Alb (Preproalbumin), Cavia porcellus

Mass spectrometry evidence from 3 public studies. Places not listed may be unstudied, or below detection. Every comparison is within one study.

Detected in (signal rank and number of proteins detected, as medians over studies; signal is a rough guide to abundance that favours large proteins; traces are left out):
- choroid; #1 of 6700 (1 study)
- sclera; #2 of 6100 (1 study)
- cochlea; #3 of 1300 (1 study)

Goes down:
- left ventricle free wall of guinea pig hearts; aortic constriction plus isoproterenol heart failure vs sham control: 1.5x (n=4)